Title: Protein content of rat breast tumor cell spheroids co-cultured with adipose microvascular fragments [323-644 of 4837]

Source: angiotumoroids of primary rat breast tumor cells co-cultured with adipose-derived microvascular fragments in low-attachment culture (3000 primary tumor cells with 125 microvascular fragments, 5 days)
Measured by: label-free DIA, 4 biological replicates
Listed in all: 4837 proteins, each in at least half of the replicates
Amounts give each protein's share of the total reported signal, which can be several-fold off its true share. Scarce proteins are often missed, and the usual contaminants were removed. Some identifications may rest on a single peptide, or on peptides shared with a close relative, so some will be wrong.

Rpl9	0.06%
Rpl5	0.06%
Fkbp1a	0.06%
Pcbp1	0.059%
Sar1b	0.059%
AABR07016623.1	0.059%
Hk1	0.058%
Psmd14	0.058%
Gnai2	0.058%
Rps9	0.058%
Rps19	0.058%
Rab1A	0.058%
Psma3	0.058%
Gpnmb	0.058%
Rps26	0.058%
Prdx3	0.058%
Ugdh	0.058%
Pfn2	0.057%
Arsb	0.057%
Hadha	0.057%
Eci1	0.057%
Uba1	0.056%
Ssr1	0.056%
AABR07052519.1	0.056%
Ywhab	0.056%
Rps7	0.056%
Cyb5r1	0.056%
Tmed7	0.056%
C1qbp	0.055%
Gfpt2	0.055%
Rps15	0.055%
Ckap4	0.055%
Clic1	0.055%
Sypl1	0.055%
Rps13	0.054%
Zfyve27	0.054%
Rps11	0.054%
Psma5	0.053%
B2m	0.053%
Arl8b	0.053%
Psma4	0.053%
Rpl13a	0.053%
Rab5b	0.053%
Rpl36a	0.053%
Slc16a1	0.053%
Grpel1	0.053%
Mmp3	0.052%
Hnrnpk	0.052%
Gda	0.052%
Acsl4	0.052%
Cltc	0.052%
Ctsc	0.052%
Tm9sf3	0.052%
Rps6	0.052%
Tmx1	0.052%
Cct5	0.051%
Tbca	0.051%
Farsb	0.051%
Gdi1	0.051%
Lrrc59	0.051%
Capn2	0.051%
Atp5mpl	0.051%
Acadl	0.05%
Ezr	0.05%
Rpl7-ps3	0.05%
Rpl24	0.05%
Scarb2	0.05%
Hars1	0.05%
Psmb3	0.05%
Psme2	0.05%
Idh2	0.049%
Rab33b	0.049%
AABR07063632.1	0.049%
Rpl19	0.049%
Mtch2	0.049%
Cma1	0.049%
Rps15a-ps3	0.049%
ENSRNOG00000066660	0.048%
Atp5me	0.048%
Aprt	0.048%
Rac1	0.048%
Hprt1	0.048%
Hdgf	0.048%
Pnp	0.047%
Psma7	0.047%
Flna	0.047%
Ranbp1	0.047%
Tspo	0.047%
Aldh9a1	0.047%
Idh3B	0.047%
Praf2	0.047%
Dcn	0.047%
Hmgb3	0.047%
Rpl34-ps1	0.047%
Rps17	0.047%
Cbr3	0.047%
Ak1	0.047%
Atp5f1e	0.047%
Arl6ip5	0.046%
Ddx3x	0.046%
Dnm1l	0.046%
Pttg1ip	0.046%
Atp6v1c1	0.045%
Mapk1	0.045%
Atp6v1e1	0.045%
Cxcl1	0.045%
Nutf2	0.044%
P16391 – RT1 class I histocompatibility antigen, AA alpha chain	0.044%
Cct8	0.044%
Cndp2	0.044%
Mmp9	0.043%
Nme1	0.043%
Cd47	0.043%
Ptbp1	0.043%
Rpn2	0.043%
Clta	0.043%
Pafah1b2	0.043%
Plp2	0.043%
Tufm	0.043%
Tmed2	0.043%
Rps2	0.042%
Psme1	0.042%
Snd1	0.042%
Capza2	0.042%
Etfb	0.042%
Naca	0.042%
Slc25a24	0.042%
Rps27l	0.042%
Slc25a22	0.042%
Itsn1	0.041%
Purb	0.041%
Rnh1	0.041%
Hsd17b10	0.041%
Atp1b3	0.041%
Fam162a	0.041%
Hnrnpab	0.041%
Rps23	0.041%
Sec61b	0.041%
Cct3	0.041%
Eif3a	0.041%
LOC100361060	0.041%
Ube2v2	0.041%
Hsph1	0.041%
Tcp1	0.041%
Flnb	0.041%
Cav1	0.041%
Pcbp2	0.041%
Psmb2	0.041%
Cct2	0.04%
Hyou1	0.04%
Rrbp1	0.04%
Slc3a2	0.04%
Vps26b	0.04%
Plin2	0.04%
Cisd1	0.04%
Rps21	0.04%
Psmb6	0.039%
Cand1	0.039%
Rab2a	0.039%
Fscn1	0.039%
Pls3	0.038%
Atxn2l	0.038%
Idh3a	0.038%
Ganab	0.038%
LOC108352207	0.038%
Pla2g4a	0.038%
Ctsl	0.038%
Etfa	0.038%
Rps27	0.038%
Uap1l1	0.038%
Ube2l3	0.037%
Ybx3	0.037%
Atp6v0d1	0.037%
Psmd11	0.037%
Stip1	0.037%
Sec61a1	0.037%
Mapre1	0.037%
Fabp4	0.037%
Mlkl	0.037%
Myh9	0.037%
Manf	0.037%
Hmox1	0.037%
Adipoq	0.036%
Ncl	0.036%
Nap1l4	0.036%
Iqgap1	0.036%
Rcn1	0.036%
Cct4	0.036%
Rpl38	0.036%
Prkcsh	0.036%
Hnrnpd	0.036%
Lman2	0.036%
Rab5c	0.035%
Srsf2	0.035%
Rpl31	0.035%
Ak2	0.035%
Banf1	0.035%
Itpa	0.035%
Atic	0.035%
Atp5if1	0.035%
Gaa	0.035%
Mtpn	0.035%
Psmd13	0.035%
Rps28	0.035%
Cct7	0.035%
Sh3bgrl3	0.035%
Hnrnph2	0.035%
Rpl10	0.035%
Dync1h1	0.035%
Col8a1	0.034%
Arhgap17	0.034%
Niban2	0.034%
Gstm5	0.034%
Zswim8	0.034%
Lcn2	0.034%
Rer1	0.034%
Atp5mk	0.034%
Sae1	0.034%
Got1	0.034%
Serpinb6a	0.034%
Cpq	0.033%
Nomo1	0.033%
Anp32a	0.033%
Cotl1	0.033%
Lonp1	0.033%
Acot7	0.033%
Pip4p1	0.033%
Ube2d3	0.033%
Nucb1	0.033%
Map4	0.033%
Snx4	0.033%
Srp72	0.032%
Sec31a	0.032%
Cxcl3	0.032%
Eif2s3	0.032%
Psmb7	0.032%
Actn4	0.032%
Fh	0.032%
Actn1	0.032%
Mob1b	0.032%
Ipo5	0.032%
Ostc	0.031%
Ywhah	0.031%
Capns1	0.031%
Sil1	0.031%
Tmem256	0.031%
Pygb	0.031%
Dlat	0.031%
Parp1	0.031%
Ddt	0.031%
Ogdh	0.031%
Rpl37a	0.031%
Ppid	0.031%
Actr3	0.031%
Septin8	0.031%
Cxcl2	0.031%
Adss	0.031%
Hsd11b1	0.031%
Tpm4	0.031%
Nnt	0.03%
Psma8	0.03%
St13	0.03%
Eif6	0.03%
Gss	0.03%
Scpep1	0.03%
Anxa3	0.03%
Sec22b	0.03%
Slc2a1	0.03%
Capzb	0.03%
Tmco1	0.03%
Ahcyl1	0.03%
Gba	0.03%
Timm13	0.03%
Erp29	0.03%
Psmc1	0.03%
Rpl18a	0.029%
Gnpda1	0.029%
Lman1	0.029%
Map1lc3a	0.029%
Ier3ip1	0.029%
Psma2	0.029%
LOC102552940	0.029%
Psmb4	0.029%
Ppp2r1a	0.029%
Syncrip	0.029%
Rpl12-ps2	0.029%
Atp5pf	0.029%
Tfg	0.028%
Slc25a11	0.028%
Uqcrc2	0.028%
Xpo1	0.028%
Rhoc	0.028%
Txndc5	0.028%
Arpc3	0.028%
Cyc1	0.028%
Hsd17b12	0.028%
Dad1	0.028%
Copb1	0.028%
Tpd52l2	0.028%
Rpl29	0.028%
Ufm1	0.028%
Rars1	0.028%
Map2k1	0.027%
AABR07034928.1	0.027%
Lpcat3	0.027%
Nap1l1	0.027%
Sumo4	0.027%
Pmpca	0.027%
Nucb2	0.027%
G3bp2	0.027%
Nans	0.027%
Cox5a	0.027%
Lgmn	0.027%
Qars1	0.027%
Rpl23	0.027%
Hspb1	0.027%
Snx18	0.026%
Cse1l	0.026%
Cpa3	0.026%
Slc25a1	0.026%
Gns	0.026%
Ociad1	0.026%